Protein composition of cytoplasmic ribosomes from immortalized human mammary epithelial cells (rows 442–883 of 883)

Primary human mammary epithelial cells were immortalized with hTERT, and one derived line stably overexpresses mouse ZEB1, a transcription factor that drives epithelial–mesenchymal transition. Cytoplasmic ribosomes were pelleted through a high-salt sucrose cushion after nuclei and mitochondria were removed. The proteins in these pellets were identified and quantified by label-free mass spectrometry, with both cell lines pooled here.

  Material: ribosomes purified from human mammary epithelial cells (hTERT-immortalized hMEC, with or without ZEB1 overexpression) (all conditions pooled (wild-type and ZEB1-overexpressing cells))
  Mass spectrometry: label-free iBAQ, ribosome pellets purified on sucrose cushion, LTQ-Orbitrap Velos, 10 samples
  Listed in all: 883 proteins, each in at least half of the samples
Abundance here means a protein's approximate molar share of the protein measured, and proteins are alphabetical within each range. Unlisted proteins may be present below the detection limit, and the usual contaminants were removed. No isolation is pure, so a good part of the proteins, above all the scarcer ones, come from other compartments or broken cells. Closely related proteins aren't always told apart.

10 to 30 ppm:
gene_name	accession	protein_name
AIMP1	Q12904	Aminoacyl tRNA synthase complex-interacting multifunctional protein 1
ALDH1A3	P47895	Retinaldehyde dehydrogenase 3
BRIX1	Q8TDN6	Ribosome biogenesis protein BRX1 homolog
CLINT1	Q14677	Clathrin interactor 1
EBNA1BP2	Q99848	Probable rRNA-processing protein EBP2
EIF4E2	O60573	Eukaryotic translation initiation factor 4E type 2
EIF4G2	P78344	Eukaryotic translation initiation factor 4 gamma 2
FNDC3B	Q53EP0	Fibronectin type III domain-containing protein 3B
HNRNPA0	Q13151	Heterogeneous nuclear ribonucleoprotein A0
HNRNPDL	O14979	Heterogeneous nuclear ribonucleoprotein D-like
HSPB1	P04792	Heat shock protein beta-1
IARS1	P41252	Isoleucine--tRNA ligase, cytoplasmic
LMNA	P02545	Prelamin-A/C
MGST3	O14880	Glutathione S-transferase 3, mitochondrial
MRPS5	P82675	Small ribosomal subunit protein uS5m
MT-CO2	P00403	Cytochrome c oxidase subunit 2
NOP2	P46087	28S rRNA (cytosine(4447)-C(5))-methyltransferase
PRDX1	Q06830	Peroxiredoxin-1
PSMA7/PSMA8	O14818	Proteasome subunit alpha type-7
PSMB3	P49720	Proteasome subunit beta type-3
RPF2	Q9H7B2	Ribosome production factor 2 homolog
S100A8	P05109	Protein S100-A8
SEC31A	O94979	Protein transport protein Sec31A
SSR1	P43307	Translocon-associated protein subunit alpha
SURF4	O15260	Surfeit locus protein 4
TMOD3	Q9NYL9	Tropomodulin-3
TRA2B	P62995	Transformer-2 protein homolog beta
TUBB6	Q9BUF5	Tubulin beta-6 chain
U2AF1/U2AF1L4	Q01081	Splicing factor U2AF 35 kDa subunit
VAPA	Q9P0L0	Vesicle-associated membrane protein-associated protein A
VCP	P55072	Transitional endoplasmic reticulum ATPase

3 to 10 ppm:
gene_name	protein_id	name
ACADVL	P49748	Very long-chain specific acyl-CoA dehydrogenase, mitochondrial
ACSL3/ACSL4	O95573	Fatty acid CoA ligase Acsl3
AGO1	Q9UL18	Protein argonaute-1
AIMP2	Q13155	Aminoacyl tRNA synthase complex-interacting multifunctional protein 2
ANXA11	P50995	Annexin A11
ANXA4	P09525	Annexin A4
APEX1	P27695	DNA repair nuclease/redox regulator APEX1
ARL6IP4	Q66PJ3	ADP-ribosylation factor-like protein 6-interacting protein 4
ARPC2	O15144	Actin-related protein 2/3 complex subunit 2
ARPC5L	Q9BPX5	Actin-related protein 2/3 complex subunit 5-like protein
ATP1B1	P05026	Sodium/potassium-transporting ATPase subunit beta-1
ATP5F1C	P36542	ATP synthase F(1) complex subunit gamma, mitochondrial
ATP5MF	P56134	ATP synthase F(0) complex subunit f, mitochondrial
ATXN2	Q99700	Ataxin-2
ATXN2L	Q8WWM7	Ataxin-2-like protein
BSG	P35613	Basigin
BYSL	Q13895	Bystin
CAPN1	P07384	Calpain-1 catalytic subunit
CAPZA2	P47755	F-actin-capping protein subunit alpha-2
CAV2	P51636	Caveolin-2
CCDC9B	Q6ZUT6	Coiled-coil domain-containing protein 9B
CD44	P16070	CD44 antigen
CHP1	Q99653	Calcineurin B homologous protein 1
CMAS	Q8NFW8	N-acylneuraminate cytidylyltransferase
CNOT1	A5YKK6	CCR4-NOT transcription complex subunit 1
CNOT9	Q92600	CCR4-NOT transcription complex subunit 9
CTNNA1	P35221	Catenin alpha-1
CTSD	P07339	Cathepsin D
DDB1	Q16531	DNA damage-binding protein 1
DDRGK1	Q96HY6	DDRGK domain-containing protein 1
DDX39B/DDX39A	Q13838	Spliceosome RNA helicase DDX39B
DDX41	Q9UJV9	Probable ATP-dependent RNA helicase DDX41
DECR1	Q16698	2,4-dienoyl-CoA reductase [(3E)-enoyl-CoA-producing], mitochondrial
DERA	Q9Y315	Deoxyribose-phosphate aldolase
DHX15	O43143	ATP-dependent RNA helicase DHX15
DNAJA3	Q96EY1	DnaJ homolog subfamily A member 3, mitochondrial
DNAJB1	P25685	DnaJ homolog subfamily B member 1
DNAJC13	O75165	DnaJ homolog subfamily C member 13
DRG1	Q9Y295	Developmentally-regulated GTP-binding protein 1
DYNC1H1	Q14204	Cytoplasmic dynein 1 heavy chain 1
EDC4	Q6P2E9	Enhancer of mRNA-decapping protein 4
EFTUD2	Q15029	116 kDa U5 small nuclear ribonucleoprotein component
EIF2S2	P20042	Eukaryotic translation initiation factor 2 subunit 2
ELAVL1	Q15717	ELAV-like protein 1
EMC3	Q9P0I2	ER membrane protein complex subunit 3
EMC4	Q5J8M3	ER membrane protein complex subunit 4
EPRS1	P07814	Bifunctional glutamate/proline--tRNA ligase
ESRP1	Q6NXG1	Epithelial splicing regulatory protein 1
ESYT1	Q9BSJ8	Extended synaptotagmin-1
EXOSC3	Q9NQT5	Exosome complex component RRP40
FBL	P22087	rRNA 2'-O-methyltransferase fibrillarin
FLNA	P21333	Filamin-A
FLNB	O75369	Filamin-B
FMR1	Q06787	Fragile X messenger ribonucleoprotein 1
FSCN1	Q16658	Fascin
FUBP1	Q96AE4	Far upstream element-binding protein 1
FXR1	P51114	RNA-binding protein FXR1
FXR2	P51116	RNA-binding protein FXR2
GEMIN4	P57678	Gem-associated protein 4
GFPT1	Q06210	Glutamine--fructose-6-phosphate aminotransferase [isomerizing] 1
GNB1/GNB4/GNB2	P62873	Guanine nucleotide-binding protein G(I)/G(S)/G(T) subunit beta-1
GNL3	Q9BVP2	Guanine nucleotide-binding protein-like 3
GRSF1	Q12849	G-rich sequence factor 1
GSTP1	P09211	Glutathione S-transferase P
HACD3	Q9P035	Very-long-chain (3R)-3-hydroxyacyl-CoA dehydratase 3
HADHB	P55084	Trifunctional enzyme subunit beta, mitochondrial
HDGF	P51858	Hepatoma-derived growth factor
HLA-B	P01889	HLA class I histocompatibility antigen, B alpha chain
HNRNPR	O43390	Heterogeneous nuclear ribonucleoprotein R
HSD17B12	Q53GQ0	Very-long-chain 3-oxoacyl-CoA reductase
HSP90AA1	P07900	Heat shock protein HSP 90-alpha
HSP90B1	P14625	Endoplasmin
IFRD1	O00458	Interferon-related developmental regulator 1
IKBIP	Q70UQ0	Inhibitor of nuclear factor kappa-B kinase-interacting protein
IQGAP1	P46940	Ras GTPase-activating-like protein IQGAP1
ITGA2	P17301	Integrin alpha-2
ITGA6	P23229	Integrin alpha-6
ITGB1	P05556	Integrin beta-1
ITGB4	P16144	Integrin beta-4
JUP	P14923	Junction plakoglobin
KHSRP	Q92945	Far upstream element-binding protein 2
KIF2A	O00139	Kinesin-like protein KIF2A
LAMP1	P11279	Lysosome-associated membrane glycoprotein 1
LAMTOR1	Q6IAA8	Ragulator complex protein LAMTOR1
LARP4B	Q92615	La-related protein 4B
LDHA	P00338	L-lactate dehydrogenase A chain
LUC7L2	Q9Y383	Putative RNA-binding protein Luc7-like 2
MAPRE1	Q15691	Microtubule-associated protein RP/EB family member 1
MARS1	P56192	Methionine--tRNA ligase, cytoplasmic
MCRIP1	C9JLW8	Mapk-regulated corepressor-interacting protein 1
MKRN1/MKRN4P	Q9UHC7	E3 ubiquitin-protein ligase makorin-1
MLEC	Q14165	Malectin
MRPS15	P82914	Small ribosomal subunit protein uS15m
MRPS2	Q9Y399	Small ribosomal subunit protein uS2m
MSI2	Q96DH6	RNA-binding protein Musashi homolog 2
MSN/RDX/EZR	P26038	Moesin
MYO1E	Q12965	Unconventional myosin-Ie
MYO5A	Q9Y4I1	Unconventional myosin-Va
MYO6	Q9UM54	Unconventional myosin-VI
MYOF	Q9NZM1	Myoferlin
NCEH1	Q6PIU2	Neutral cholesterol ester hydrolase 1
NDUFS3	O75489	NADH dehydrogenase [ubiquinone] iron-sulfur protein 3, mitochondrial
NIFK	Q9BYG3	MKI67 FHA domain-interacting nucleolar phosphoprotein
NOB1	Q9ULX3	RNA-binding protein NOB1
NOP56	O00567	Nucleolar protein 56
NOP58	Q9Y2X3	Nucleolar protein 58
NSUN2	Q08J23	RNA cytosine C(5)-methyltransferase NSUN2
NUFIP2	Q7Z417	FMR1-interacting protein NUFIP2
PA2G4	Q9UQ80	Proliferation-associated protein 2G4
PAIP1	Q9H074	Polyadenylate-binding protein-interacting protein 1
PCNX3	Q9H6A9	Pecanex-like protein 3
PDCD6IP	Q8WUM4	Programmed cell death 6-interacting protein
PDIA3	P30101	Protein disulfide-isomerase A3
PDIA6	Q15084	Protein disulfide-isomerase A6
PES1	O00541	Pescadillo homolog
PGRMC2	O15173	Membrane-associated progesterone receptor component 2
PHB2	Q99623	Prohibitin-2
PLEC	Q15149	Plectin
PLOD1	Q02809	Procollagen-lysine,2-oxoglutarate 5-dioxygenase 1
PLOD3	O60568	Multifunctional procollagen lysine hydroxylase and glycosyltransferase LH3
PNO1	Q9NRX1	RNA-binding protein PNO1
PPP1CA	P62136	Serine/threonine-protein phosphatase PP1-alpha catalytic subunit
PRKRA	O75569	Interferon-inducible double-stranded RNA-dependent protein kinase activator A
PRRC2C	Q9Y520	Protein PRRC2C
PSMA6	P60900	Proteasome subunit alpha type-6
PSMB1	P20618	Proteasome subunit beta type-1
PSMC3	P17980	26S proteasome regulatory subunit 6A
PSMC5	P62195	26S proteasome regulatory subunit 8
PSMD2	Q13200	26S proteasome non-ATPase regulatory subunit 2
PSMD3	O43242	26S proteasome non-ATPase regulatory subunit 3
PSMD4	P55036	26S proteasome non-ATPase regulatory subunit 4
PSMD6	Q15008	26S proteasome non-ATPase regulatory subunit 6
PYCR2	Q96C36	Pyrroline-5-carboxylate reductase 2
PYGB	P11216	Glycogen phosphorylase, brain form
PYM1	Q9BRP8	Partner of Y14 and mago
QARS1	P47897	Glutamine--tRNA ligase
RAB1A	P62820	Ras-related protein Rab-1A
RAN	P62826	GTP-binding nuclear protein Ran
RARS1	P54136	Arginine--tRNA ligase, cytoplasmic
RBBP4	Q09028	Histone-binding protein RBBP4
RBM39	Q14498	RNA-binding protein 39
RFC2	P35250	Replication factor C subunit 2
RFC4	P35249	Replication factor C subunit 4
RFC5	P40937	Replication factor C subunit 5
RPL7L1	Q6DKI1	Ribosomal protein uL30-like
RRS1	Q15050	Ribosome biogenesis regulatory protein homolog
RSL1D1	O76021	Ribosomal L1 domain-containing protein 1
RUVBL1	Q9Y265	RuvB-like 1
S100A9	P06702	Protein S100-A9
SDCBP	O00560	Syntenin-1
SEC63	Q9UGP8	Translocation protein SEC63 homolog
SEPTIN11/SEPTIN6	Q9NVA2	Septin-11
SEPTIN2	Q15019	Septin-2
SEPTIN7	Q16181	Septin-7
SERPINH1	P50454	Serpin H1
SET/SETSIP	Q01105	Protein SET
SF3B3	Q15393	Splicing factor 3B subunit 3
SKIC2	Q15477	Superkiller complex protein 2
SKIC3	Q6PGP7	Superkiller complex protein 3
SLC1A5	Q15758	Neutral amino acid transporter B(0)
SNRNP40	Q96DI7	U5 small nuclear ribonucleoprotein 40 kDa protein
SNRPN/SNRPB	P63162	Small nuclear ribonucleoprotein-associated protein N
SNX9	Q9Y5X1	Sorting nexin-9
SPCS3	P61009	Signal peptidase complex subunit 3
SRPRB	Q9Y5M8	Signal recognition particle receptor subunit beta
SRSF1	Q07955	Serine/arginine-rich splicing factor 1
SRSF12/SRSF10	Q8WXF0	Serine/arginine-rich splicing factor 12
SSB	P05455	Lupus La protein
SSRP1	Q08945	FACT complex subunit SSRP1
STOML2	Q9UJZ1	Stomatin-like protein 2, mitochondrial
STT3A	P46977	Dolichyl-diphosphooligosaccharide--protein glycosyltransferase subunit STT3A
TBL2	Q9Y4P3	Transducin beta-like protein 2
TEP1	Q99973	Telomerase protein component 1
TFRC	P02786	Transferrin receptor protein 1
TMEM43	Q9BTV4	Transmembrane protein 43
TOMM22	Q9NS69	Mitochondrial import receptor subunit TOM22 homolog
TOMM40	O96008	Mitochondrial import receptor subunit TOM40 homolog
TRA2A	Q13595	Transformer-2 protein homolog alpha
TRIM25	Q14258	E3 ubiquitin/ISG15 ligase TRIM25
TRIM28	Q13263	Transcription intermediary factor 1-beta
TRMT10C	Q7L0Y3	tRNA methyltransferase 10 homolog C
TSR1	Q2NL82	Pre-rRNA-processing protein TSR1 homolog
TUBB3	Q13509	Tubulin beta-3 chain
UFL1	O94874	E3 UFM1-protein ligase 1
USP10	Q14694	Ubiquitin carboxyl-terminal hydrolase 10
VASP	P50552	Vasodilator-stimulated phosphoprotein
WARS2	Q9UGM6	Tryptophan--tRNA ligase, mitochondrial
WDR5	P61964	WD repeat-containing protein 5
XRCC6	P12956	X-ray repair cross-complementing protein 6
YTHDF1	Q9BYJ9	YTH domain-containing family protein 1
YWHAG	P61981	14-3-3 protein gamma
YWHAQ	P27348	14-3-3 protein theta
ZC3HAV1	Q7Z2W4	Zinc finger CCCH-type antiviral protein 1

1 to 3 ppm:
gene	accession	protein_name
ABCA10	Q8WWZ4	ATP-binding cassette sub-family A member 10
ACIN1	Q9UKV3	Apoptotic chromatin condensation inducer in the nucleus
ACTN4	O43707	Alpha-actinin-4
AGO3	Q9H9G7	Protein argonaute-3
AGR2/AGR3	O95994	Anterior gradient protein 2 homolog
ALDH16A1	Q8IZ83	Aldehyde dehydrogenase family 16 member A1
ALDH3A2	P51648	Aldehyde dehydrogenase family 3 member A2
ANXA5	P08758	Annexin A5
AP3B1	O00203	AP-3 complex subunit beta-1
AP3D1	O14617	AP-3 complex subunit delta-1
APOBEC3G	Q9HC16	DNA dC->dU-editing enzyme APOBEC-3G
ARF1/ARF3	P84077	ADP-ribosylation factor 1
ARF4	P18085	ADP-ribosylation factor 4
ARL8B	Q9NVJ2	ADP-ribosylation factor-like protein 8B
ASCC3	Q8N3C0	Activating signal cointegrator 1 complex subunit 3
ATL3	Q6DD88	Atlastin-3
BAIAP2L1	Q9UHR4	BAR/IMD domain-containing adapter protein 2-like 1
BCAP31	P51572	B-cell receptor-associated protein 31
CALR	P27797	Calreticulin
CAP1	Q01518	Adenylyl cyclase-associated protein 1
CAVIN2	O95810	Caveolae-associated protein 2
CDK5RAP3	Q96JB5	CDK5 regulatory subunit-associated protein 3
CNOT3	O75175	CCR4-NOT transcription complex subunit 3
CNOT7	Q9UIV1	CCR4-NOT transcription complex subunit 7
CSDE1	O75534	Cold shock domain-containing protein E1
CTBP2	P56545	C-terminal-binding protein 2
CTTN	Q14247	Src substrate cortactin
DDX21	Q9NR30	Nucleolar RNA helicase 2
DNAJA2	O60884	DnaJ homolog subfamily A member 2
DNAJB11	Q9UBS4	DnaJ homolog subfamily B member 11
DNAJC10	Q8IXB1	DnaJ homolog subfamily C member 10
EMC1	Q8N766	ER membrane protein complex subunit 1
EMC8	O43402	ER membrane protein complex subunit 8
ENDOD1	O94919	Endonuclease domain-containing 1 protein
ERLIN1	O75477	Erlin-1
ETHE1	O95571	Persulfide dioxygenase ETHE1, mitochondrial
EXOSC2	Q13868	Exosome complex component RRP4
EXOSC6	Q5RKV6	Exosome complex component MTR3
EXOSC9	Q06265	Exosome complex component RRP45
FAT1	Q14517	Protocadherin Fat 1
GIGYF2	Q6Y7W6	GRB10-interacting GYF protein 2
GIPC1	O14908	PDZ domain-containing protein GIPC1
GLB1	P16278	Beta-galactosidase
GLUD1/GLUD2	P00367	Glutamate dehydrogenase 1, mitochondrial
GOT2	P00505	Aspartate aminotransferase, mitochondrial
GPD2	P43304	Glycerol-3-phosphate dehydrogenase, mitochondrial
HELZ	P42694	Probable helicase with zinc finger domain
HNRNPL	P14866	Heterogeneous nuclear ribonucleoprotein L
HSD17B10	Q99714	3-hydroxyacyl-CoA dehydrogenase type-2
ITGAV	P06756	Integrin alpha-V
ITGB6	P18564	Integrin beta-6
KRR1	Q13601	KRR1 small subunit processome component homolog
KRT18	P05783	Keratin, type I cytoskeletal 18
KTN1	Q86UP2	Kinectin
LARS1	Q9P2J5	Leucine--tRNA ligase, cytoplasmic
LASP1	Q14847	LIM and SH3 domain protein 1
LBR	Q14739	Delta(14)-sterol reductase LBR
LEMD2	Q8NC56	LEM domain-containing protein 2
MAP3K20	Q9NYL2	Mitogen-activated protein kinase kinase kinase 20
MARK2	Q7KZI7	Serine/threonine-protein kinase MARK2
MICU2	Q8IYU8	Calcium uptake protein 2, mitochondrial
MKRN2	Q9H000	E3 ubiquitin-protein ligase makorin-2
MOGS	Q13724	Mannosyl-oligosaccharide glucosidase
MRM1	Q6IN84	rRNA methyltransferase 1, mitochondrial
NDUFS1	P28331	NADH-ubiquinone oxidoreductase 75 kDa subunit, mitochondrial
NDUFV1	P49821	NADH dehydrogenase [ubiquinone] flavoprotein 1, mitochondrial
NDUFV2	P19404	NADH dehydrogenase [ubiquinone] flavoprotein 2, mitochondrial
NSUN4	Q96CB9	5-cytosine rRNA methyltransferase NSUN4
NT5E	P21589	5'-nucleotidase
PCM1	Q15154	Pericentriolar material 1 protein
PDCD4	Q53EL6	Programmed cell death protein 4
PDHX	O00330	Pyruvate dehydrogenase protein X component, mitochondrial
PHGDH	O43175	D-3-phosphoglycerate dehydrogenase
PKP3	Q9Y446	Plakophilin-3
POP1	Q99575	Ribonucleases P/MRP protein subunit POP1
PRPF40A	O75400	Pre-mRNA-processing factor 40 homolog A
PRPF8	Q6P2Q9	Pre-mRNA-processing-splicing factor 8
PRRC2A	P48634	Protein PRRC2A
PSMA2	P25787	Proteasome subunit alpha type-2
PSMA3	P25788	Proteasome subunit alpha type-3
PSMA5	P28066	Proteasome subunit alpha type-5
PSMB2	P49721	Proteasome subunit beta type-2
PSMB4	P28070	Proteasome subunit beta type-4
PSMC1	P62191	26S proteasome regulatory subunit 4
PSMC2	P35998	26S proteasome regulatory subunit 7
PSMC6	P62333	26S proteasome regulatory subunit 10B
PSMD1	Q99460	26S proteasome non-ATPase regulatory subunit 1
PSMD11	O00231	26S proteasome non-ATPase regulatory subunit 11
PSMD13	Q9UNM6	26S proteasome non-ATPase regulatory subunit 13
PTPN1	P18031	Tyrosine-protein phosphatase non-receptor type 1
PUF60	Q9UHX1	Poly(U)-binding-splicing factor PUF60
PUM2	Q8TB72	Pumilio homolog 2
RAD23B	P54727	UV excision repair protein RAD23 homolog B
RECQL	P46063	ATP-dependent DNA helicase Q1
RFC1	P35251	Replication factor C subunit 1
SAMD9	Q5K651	Sterile alpha motif domain-containing protein 9
SART3	Q15020	Spliceosome associated factor 3, U4/U6 recycling protein
SCAMP3	O14828	Secretory carrier-associated membrane protein 3
SEC16A	O15027	Protein transport protein Sec16A
SEC22B	O75396	Vesicle-trafficking protein SEC22b
SEC23A	Q15436	Protein transport protein Sec23A
SEC23IP	Q9Y6Y8	SEC23-interacting protein
SEPTIN9	Q9UHD8	Septin-9
SERPINB5	P36952	Serpin B5
SERPINE2	P07093	Glia-derived nexin
SF3B1	O75533	Splicing factor 3B subunit 1
SLC25A11	Q02978	Mitochondrial 2-oxoglutarate/malate carrier protein
SLC38A2	Q96QD8	Sodium-coupled neutral amino acid symporter 2
SNRNP200	O75643	U5 small nuclear ribonucleoprotein 200 kDa helicase
SNRPA1	P09661	U2 small nuclear ribonucleoprotein A'
SPTAN1	Q13813	Spectrin alpha chain, non-erythrocytic 1
SRP68	Q9UHB9	Signal recognition particle subunit SRP68
SRP72	O76094	Signal recognition particle subunit SRP72
SRPK1	Q96SB4	SRSF protein kinase 1
SRPRA	P08240	Signal recognition particle receptor subunit alpha
STARD9	Q9P2P6	StAR-related lipid transfer protein 9
SUPT16H	Q9Y5B9	FACT complex subunit SPT16
TIMM50	Q3ZCQ8	Mitochondrial import inner membrane translocase subunit TIM50
TOP1	P11387	DNA topoisomerase 1
TOR1AIP1	Q5JTV8	Torsin-1A-interacting protein 1
TUBG2/TUBG1	Q9NRH3	Tubulin gamma-2 chain
UBA1	P22314	Ubiquitin-like modifier-activating enzyme 1
UBTF	P17480	Nucleolar transcription factor 1
UQCRC2	P22695	Cytochrome b-c1 complex subunit 2, mitochondrial
VARS1	P26640	Valine--tRNA ligase
XRCC5	P13010	X-ray repair cross-complementing protein 5
ZC3H15	Q8WU90	Zinc finger CCCH domain-containing protein 15

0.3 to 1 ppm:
symbol	protein_id	description
AHNAK	Q09666	Neuroblast differentiation-associated protein AHNAK
AIFM1	O95831	Apoptosis-inducing factor 1, mitochondrial
AKAP8L	Q9ULX6	A-kinase anchor protein 8-like
ANKRD17/ANKHD1	O75179	Ankyrin repeat domain-containing protein 17
AP2B1/AP1B1	P63010	AP-2 complex subunit beta
AP3M1	Q9Y2T2	AP-3 complex subunit mu-1
ARCN1	P48444	Coatomer subunit delta
C3	P01024	Complement C3
CDC27	P30260	Cell division cycle protein 27 homolog
CDC5L	Q99459	Cell division cycle 5-like protein
CDH1	P12830	Cadherin-1
CNOT10	Q9H9A5	CCR4-NOT transcription complex subunit 10
COL17A1	Q9UMD9	Collagen alpha-1(XVII) chain
COPA	P53621	Coatomer subunit alpha
COPB2	P35606	Coatomer subunit beta'
CTNNB1	P35222	Catenin beta-1
CWC22	Q9HCG8	Pre-mRNA-splicing factor CWC22 homolog
DDX20	Q9UHI6	Probable ATP-dependent RNA helicase DDX20
DDX42	Q86XP3	ATP-dependent RNA helicase DDX42
EIF4G3	O43432	Eukaryotic translation initiation factor 4 gamma 3
EPHA2	P29317	Ephrin type-A receptor 2
FAM111A	Q96PZ2	Serine protease FAM111A
GALNT3	Q14435	Polypeptide N-acetylgalactosaminyltransferase 3
GNL2	Q13823	Nucleolar GTP-binding protein 2
GTF2F1	P35269	General transcription factor IIF subunit 1
HSPH1/HSPA4L	Q92598	Heat shock protein 105 kDa
IGF2R	P11717	Cation-independent mannose-6-phosphate receptor
IMMT	Q16891	MICOS complex subunit MIC60
ITGA3	P26006	Integrin alpha-3
ITGA5	P08648	Integrin alpha-5
ITPR3	Q14573	Inositol 1,4,5-trisphosphate-gated calcium channel ITPR3
KPNA2	P52292	Importin subunit alpha-1
KPNB1	Q14974	Importin subunit beta-1
LAMB1	P07942	Laminin subunit beta-1
LAMC1	P11047	Laminin subunit gamma-1
LRP1	Q07954	Prolow-density lipoprotein receptor-related protein 1
LRPPRC	P42704	Leucine-rich PPR motif-containing protein, mitochondrial
MDH2	P40926	Malate dehydrogenase, mitochondrial
MRE11	P49959	Double-strand break repair protein MRE11
MYBBP1A	Q9BQG0	Myb-binding protein 1A
MYO1D	O94832	Unconventional myosin-Id
OXSR1	O95747	Serine/threonine-protein kinase OSR1
PDIA4	P13667	Protein disulfide-isomerase A4
PEG10	Q86TG7	Retrotransposon-derived protein PEG10
PICALM/SNAP91	Q13492	Phosphatidylinositol-binding clathrin assembly protein
PLAT	P00750	Tissue-type plasminogen activator
PLCB3	Q01970	1-phosphatidylinositol 4,5-bisphosphate phosphodiesterase beta-3
PNN	Q9H307	Pinin
PPP2R1A/PPP2R1B	P30153	Serine/threonine-protein phosphatase 2A 65 kDa regulatory subunit A alpha isoform
PRKDC	P78527	DNA-dependent protein kinase catalytic subunit
PTCD1	O75127	Pentatricopeptide repeat-containing protein 1, mitochondrial
RBM47	A0AV96	RNA-binding protein 47
RNH1	P13489	Ribonuclease inhibitor
RPP30	P78346	Ribonuclease P protein subunit p30
RRP12	Q5JTH9	RRP12-like protein
SCFD1	Q8WVM8	Sec1 family domain-containing protein 1
SEC23B	Q15437	Protein transport protein Sec23B
SEC24C	P53992	Protein transport protein Sec24C
SF3B2	Q13435	Splicing factor 3B subunit 2
SRRT	Q9BXP5	Serrate RNA effector molecule homolog
TERT	O14746	Telomerase reverse transcriptase
TGFBI	Q15582	Transforming growth factor-beta-induced protein ig-h3
TJP2	Q9UDY2	Tight junction protein 2
TOP2B	Q02880	DNA topoisomerase 2-beta
TUBB4A	P04350	Tubulin beta-4A chain
TUBGCP3	Q96CW5	Gamma-tubulin complex component 3
U2SURP	O15042	U2 snRNP-associated SURP motif-containing protein
UBR5	O95071	E3 ubiquitin-protein ligase UBR5
XRN2	Q9H0D6	5'-3' exoribonuclease 2

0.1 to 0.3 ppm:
gene	accession	protein_name
ADAR	P55265	Double-stranded RNA-specific adenosine deaminase
AKAP13	Q12802	A-kinase anchor protein 13
CAD	P27708	Multifunctional protein CAD
CD109	Q6YHK3	CD109 antigen
CDC73	Q6P1J9	Parafibromin
CKAP5	Q14008	Cytoskeleton-associated protein 5
CYFIP2	Q96F07	Cytoplasmic FMR1-interacting protein 2
FASTKD2	Q9NYY8	FAST kinase domain-containing protein 2, mitochondrial
FERMT1/FERMT2	Q9BQL6	Fermitin family homolog 1
GTF2I	P78347	General transcription factor II-I
MYCBP2	O75592	E3 ubiquitin-protein ligase MYCBP2
NAT10	Q9H0A0	RNA cytidine acetyltransferase
NCKAP1	Q9Y2A7	Nck-associated protein 1
NDUFA9	Q16795	NADH dehydrogenase [ubiquinone] 1 alpha subcomplex subunit 9, mitochondrial
PTGES2	Q9H7Z7	Prostaglandin E synthase 2
SPTBN1	Q01082	Spectrin beta chain, non-erythrocytic 1
SUN2	Q9UH99	SUN domain-containing protein 2
TJP1	Q07157	Tight junction protein 1
TLN1	Q9Y490	Talin-1
XRN1	Q8IZH2	5'-3' exoribonuclease 1

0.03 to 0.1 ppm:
gene_name	accession	name
PNPLA6	Q8IY17	Patatin-like phospholipase domain-containing protein 6

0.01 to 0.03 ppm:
symbol	accession	protein
MACF1	Q9UPN3	Microtubule-actin cross-linking factor 1, isoforms 1/2/3/4/5